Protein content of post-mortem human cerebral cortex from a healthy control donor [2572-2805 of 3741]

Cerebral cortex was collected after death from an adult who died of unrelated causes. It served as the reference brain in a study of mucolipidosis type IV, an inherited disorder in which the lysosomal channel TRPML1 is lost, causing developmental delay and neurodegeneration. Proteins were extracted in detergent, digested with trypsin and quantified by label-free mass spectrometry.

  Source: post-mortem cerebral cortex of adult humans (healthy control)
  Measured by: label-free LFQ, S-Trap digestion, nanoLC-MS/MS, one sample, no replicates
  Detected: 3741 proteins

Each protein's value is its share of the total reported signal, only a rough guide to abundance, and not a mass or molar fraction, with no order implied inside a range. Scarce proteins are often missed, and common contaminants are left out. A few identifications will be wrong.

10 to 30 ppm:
  AAMDC (Mth938 domain-containing protein)
  AASDHPPT (L-aminoadipate-semialdehyde dehydrogenase-phosphopantetheinyl transferase)
  ABCB7 (Iron-sulfur clusters transporter ABCB7, mitochondrial)
  ACTL6B (Actin-like protein 6B)
  ADGRB3 (Adhesion G protein-coupled receptor B3)
  AFDN (Afadin)
  AGPAT5 (1-acyl-sn-glycerol-3-phosphate acyltransferase epsilon)
  AK2 (Adenylate kinase 2, mitochondrial)
  AMT (Aminomethyltransferase, mitochondrial)
  AP3M1 (AP-3 complex subunit mu-1)
  APBA1 (Amyloid-beta A4 precursor protein-binding family A member 1)
  APBB1 (Amyloid beta precursor protein binding family B member 1)
  APPL2 (DCC-interacting protein 13-beta)
  ARFGAP2 (ADP-ribosylation factor GTPase-activating protein 2)
  ARFIP2 (Arfaptin-2)
  ARHGAP21 (Rho GTPase-activating protein 21)
  ARHGAP5 (Rho GTPase-activating protein 5)
  ARHGEF12 (Rho guanine nucleotide exchange factor 12)
  ARL15 (ADP-ribosylation factor-like protein 15)
  ARMC8 (Armadillo repeat-containing protein 8)
  ASNS (Asparagine synthetase [glutamine-hydrolyzing])
  ASPSCR1 (Tether containing UBX domain for GLUT4)
  ATAD3B (ATPase family AAA domain-containing protein 3B)
  BAG5 (BAG family molecular chaperone regulator 5)
  BAX (Apoptosis regulator BAX)
  BLMH (Bleomycin hydrolase)
  BRAF (Serine/threonine-protein kinase B-raf)
  C1QL3/C1QL2 (Complement C1q-like protein 3)
  CA14 (Carbonic anhydrase 14)
  CBX5 (Chromobox protein homolog 5)
  CCDC93 (Coiled-coil domain-containing protein 93)
  CCNY (Cyclin-Y)
  CCZ1/CCZ1B (Vacuolar fusion protein CCZ1 homolog)
  CDK5RAP3 (CDK5 regulatory subunit-associated protein 3)
  CELF4/CELF6/CELF5 (CUGBP Elav-like family member 4)
  CLVS1 (Clavesin-1)
  CNOT1 (CCR4-NOT transcription complex subunit 1)
  COQ3 (Ubiquinone biosynthesis O-methyltransferase, mitochondrial)
  COQ7 (NADPH-dependent 3-demethoxyubiquinone 3-hydroxylase, mitochondrial)
  CPNE4 (Copine-4)
  CPPED1 (Serine/threonine-protein phosphatase CPPED1)
  CRIP1 (Cysteine-rich protein 1)
  CSNK1A1 (Casein kinase I isoform alpha)
  CTSH (Pro-cathepsin H)
  CTSL/CTSL3P/CTSK/… (Procathepsin L)
  CTSZ (Cathepsin Z)
  DCUN1D1 (DCN1-like protein 1)
  DHRS7B (Dehydrogenase/reductase SDR family member 7B)
  DIAPH1 (Protein diaphanous homolog 1)
  DIP2C (Disco-interacting protein 2 homolog C)
  DMD (Dystrophin)
  DMWD (Dystrophia myotonica WD repeat-containing protein)
  DNAJC7 (DnaJ homolog subfamily C member 7)
  EDIL3 (EGF-like repeat and discoidin I-like domain-containing protein 3)
  EFHD1 (EF-hand domain-containing protein D1)
  ELAVL2 (ELAV-like protein 2)
  ELAVL3 (ELAV-like protein 3)
  ELAVL4 (ELAV-like protein 4)
  ENAH (Protein enabled homolog)
  ENTPD2 (Ectonucleoside triphosphate diphosphohydrolase 2)
  EPHB6 (Ephrin type-B receptor 6)
  EPHX2 (Bifunctional epoxide hydrolase 2)
  ERC1 (ELKS/Rab6-interacting/CAST family member 1)
  ERGIC1 (Endoplasmic reticulum-Golgi intermediate compartment protein 1)
  ERMP1 (Endoplasmic reticulum metallopeptidase 1)
  FAM210A (Protein FAM210A)
  FAM81A (Protein FAM81A)
  FBXL18 (F-box/LRR-repeat protein 18)
  FUBP3 (Far upstream element-binding protein 3)
  G3BP1 (Ras GTPase-activating protein-binding protein 1)
  GALC (Galactocerebrosidase)
  GALE (UDP-glucose 4-epimerase)
  GET4 (Golgi to ER traffic protein 4 homolog)
  GFM1 (Elongation factor G, mitochondrial)
  GGPS1 (Geranylgeranyl pyrophosphate synthase)
  GLB1 (Beta-galactosidase)
  GMPPA (Mannose-1-phosphate guanylyltransferase regulatory subunit alpha)
  GNG12 (Guanine nucleotide-binding protein G(I)/G(S)/G(O) subunit gamma-12)
  GSTM5 (Glutathione S-transferase Mu 5)
  GTPBP1 (GTP-binding protein 1)
  HCN1/HCN4 (Potassium/sodium hyperpolarization-activated cyclic nucleotide-gated channel 1)
  HDDC2 (5'-deoxynucleotidase HDDC2)
  HDGFL2 (Hepatoma-derived growth factor-related protein 2)
  HECW2 (E3 ubiquitin-protein ligase HECW2)
  HMGA1 (High mobility group protein HMG-I/HMG-Y)
  HPX (Hemopexin)
  HSPA12B (Heat shock 70 kDa protein 12B)
  IGF2R (Cation-independent mannose-6-phosphate receptor)
  ISYNA1 (Inositol-3-phosphate synthase 1)
  ITFG1 (T-cell immunomodulatory protein)
  ITGA7 (Integrin alpha-7)
  KATNAL1 (Katanin p60 ATPase-containing subunit A-like 1)
  KCNA1 (Potassium voltage-gated channel subfamily A member 1)
  KCND3 (A-type voltage-gated potassium channel KCND3)
  KCNQ2 (Potassium voltage-gated channel subfamily KQT member 2)
  LAMTOR3 (Ragulator complex protein LAMTOR3)
  LIMCH1 (LIM and calponin homology domains-containing protein 1)
  LNPEP (Leucyl-cystinyl aminopeptidase)
  LPGAT1 (Acyl-CoA:lysophosphatidylglycerol acyltransferase 1)
  LRBA (Lipopolysaccharide-responsive and beige-like anchor protein)
  LRPAP1 (Alpha-2-macroglobulin receptor-associated protein)
  LRRFIP2 (Leucine-rich repeat flightless-interacting protein 2)
  LSM12 (Protein LSM12)
  LSM8 (U6 snRNA-associated Sm-like protein LSm8)
  LXN (Latexin)
  MAP4K4 (Mitogen-activated protein kinase kinase kinase kinase 4)
  MARK4 (MAP/microtubule affinity-regulating kinase 4)
  MFSD6 (Major facilitator superfamily domain-containing protein 6)
  MIEN1 (Migration and invasion enhancer 1)
  MLC1 (Membrane protein MLC1)
  MOCS1 (Molybdenum cofactor biosynthesis protein 1)
  MON2 (Protein MON2 homolog)
  MRPL37 (Large ribosomal subunit protein mL37)
  MRPL46 (Large ribosomal subunit protein mL46)
  MRPS16 (Small ribosomal subunit protein bS16m)
  MRPS27 (Small ribosomal subunit protein mS27)
  MT-ATP8 (ATP synthase F(0) complex subunit 8)
  MTMR1 (Phosphatidylinositol-3-phosphate phosphatase MTMR1)
  MYG1 (MYG1 exonuclease)
  MYL1/MYL3 (Myosin light chain 1/3, skeletal muscle isoform)
  NES (Nestin)
  NINJ2 (Ninjurin-2)
  NOL3 (Nucleolar protein 3)
  NUDT14 (Uridine diphosphate glucose pyrophosphatase NUDT14)
  NUDT16L1 (Tudor-interacting repair regulator protein)
  NUDT2 (Bis(5'-nucleosyl)-tetraphosphatase [asymmetrical])
  OCIAD2 (OCIA domain-containing protein 2)
  OLFM3 (Noelin-3)
  OSBPL2 (Oxysterol-binding protein-related protein 2)
  OSBPL8 (Oxysterol-binding protein-related protein 8)
  OSGEP (tRNA N6-adenosine threonylcarbamoyltransferase)
  PARVA (Alpha-parvin)
  PCYOX1L (Prenylcysteine oxidase 1-like)
  PEX14 (Peroxisomal membrane protein PEX14)
  PEX19 (Peroxisomal biogenesis factor 19)
  PMM1 (Phosphomannomutase 1)
  PNMA2 (Paraneoplastic antigen Ma2)
  PNN (Pinin)
  PODXL (Podocalyxin)
  POMGNT2 (Protein O-linked-mannose beta-1,4-N-acetylglucosaminyltransferase 2)
  PPAT (Amidophosphoribosyltransferase)
  PPCS (Phosphopantothenate--cysteine ligase)
  PPFIA4 (Liprin-alpha-4)
  PPIL3 (Peptidyl-prolyl cis-trans isomerase-like 3)
  PPP1R11 (E3 ubiquitin-protein ligase PPP1R11)
  PPP1R14C (Protein phosphatase 1 regulatory subunit 14C)
  PPP1R2/PPP1R2B (Protein phosphatase inhibitor 2)
  PRPF31 (U4/U6 small nuclear ribonucleoprotein Prp31)
  PSME2 (Proteasome activator complex subunit 2)
  PTGR3 (Prostaglandin reductase 3)
  PTPRN (Receptor-type tyrosine-protein phosphatase-like N)
  PUDP (Pseudouridine-5'-phosphatase)
  PYCR3 (Pyrroline-5-carboxylate reductase 3)
  QNG1 (Queuosine 5'-phosphate N-glycosylase/hydrolase)
  RAB15 (Ras-related protein Rab-15)
  RAB27B (Ras-related protein Rab-27B)
  RAB31 (Ras-related protein Rab-31)
  RABL3 (Rab-like protein 3)
  RALGAPB (Ral GTPase-activating protein subunit beta)
  RASA1 (Ras GTPase-activating protein 1)
  RBM25 (RNA-binding protein 25)
  RIMBP2 (RIMS-binding protein 2)
  RMDN1 (Regulator of microtubule dynamics protein 1)
  RNMT (mRNA cap guanine-N(7) methyltransferase)
  RPL37A (Large ribosomal subunit protein eL43)
  RPS10/RPS10P5 (Small ribosomal subunit protein eS10)
  RRAGC/RRAGD (Ras-related GTP-binding protein C)
  RRAS2 (Ras-related protein R-Ras2)
  RUNDC3A (RUN domain-containing protein 3A)
  S100A11 (Protein S100-A11)
  S100A8 (Protein S100-A8)
  S100A9 (Protein S100-A9)
  SCN4B (Sodium channel regulatory subunit beta-4)
  SCYL2 (SCY1-like protein 2)
  SEMA7A (Semaphorin-7A)
  SEPTIN10 (Septin-10)
  SERINC1 (Serine incorporator 1)
  SERPINA3 (Alpha-1-antichymotrypsin)
  SERPINE2 (Glia-derived nexin)
  SETD7 (Histone-lysine N-methyltransferase SETD7)
  SF1 (Splicing factor 1)
  SKIC8 (Superkiller complex protein 8)
  SLC17A6 (Vesicular glutamate transporter 2)
  SLC22A23 (Solute carrier family 22 member 23)
  SLC25A10 (Mitochondrial dicarboxylate carrier)
  SLC25A13 (Electrogenic aspartate/glutamate antiporter SLC25A13, mitochondrial)
  SLC25A23 (Mitochondrial adenyl nucleotide antiporter SLC25A23)
  SLC25A24 (Mitochondrial adenyl nucleotide antiporter SLC25A24)
  SLC25A40 (Mitochondrial glutathione transporter SLC25A40)
  SLC6A9 (Sodium- and chloride-dependent glycine transporter 1)
  SMAP2 (Stromal membrane-associated protein 2)
  SNAP23 (Synaptosomal-associated protein 23)
  SNX32 (Sorting nexin-32)
  SNX9 (Sorting nexin-9)
  SPCS3 (Signal peptidase complex subunit 3)
  SPECC1 (Cytospin-B)
  SPR (Sepiapterin reductase)
  SRM (Spermidine synthase)
  SRP72 (Signal recognition particle subunit SRP72)
  SRP9 (Signal recognition particle 9 kDa protein)
  SSTR2 (Somatostatin receptor type 2)
  STT3A (Dolichyl-diphosphooligosaccharide--protein glycosyltransferase subunit STT3A)
  SUMF2 (Inactive C-alpha-formylglycine-generating enzyme 2)
  SYNM (Synemin)
  SYT3 (Synaptotagmin-3)
  TAMM41 (Phosphatidate cytidylyltransferase, mitochondrial)
  TBC1D9B (TBC1 domain family member 9B)
  TBCE (Tubulin-specific chaperone E)
  TBL1XR1 (F-box-like/WD repeat-containing protein TBL1XR1)
  TCP11L1 (T-complex protein 11-like protein 1)
  TMEM205 (Transmembrane protein 205)
  TMEM245 (Transmembrane protein 245)
  TMEM70 (Transmembrane protein 70, mitochondrial)
  TMX1 (Thioredoxin-related transmembrane protein 1)
  TOP1 (DNA topoisomerase 1)
  TRAPPC5 (Trafficking protein particle complex subunit 5)
  TRIM25 (E3 ubiquitin/ISG15 ligase TRIM25)
  U2AF1 (Splicing factor U2AF 35 kDa subunit)
  UBL3 (Ubiquitin-like protein 3)
  UBLCP1 (Ubiquitin-like domain-containing CTD phosphatase 1)
  UBQLN4 (Ubiquilin-4)
  UFD1 (Ubiquitin recognition factor in ER-associated degradation protein 1)
  UQCC1 (Ubiquinol-cytochrome c reductase complex assembly factor 1)
  UQCC2 (Ubiquinol-cytochrome c reductase complex assembly factor 2)
  USP10 (Ubiquitin carboxyl-terminal hydrolase 10)
  VKORC1L1 (Vitamin K epoxide reductase complex subunit 1-like protein 1)
  VPS33B (Vacuolar protein sorting-associated protein 33B)
  VPS35L (VPS35 endosomal protein-sorting factor-like)
  WASHC5 (WASH complex subunit 5)
  WDR17 (WD repeat-containing protein 17)
  WNK1 (Serine/threonine-protein kinase WNK1)
  YLPM1 (YLP motif-containing protein 1)
  ZC3HAV1 (Zinc finger CCCH-type antiviral protein 1)
  ZW10 (Centromere/kinetochore protein zw10 homolog)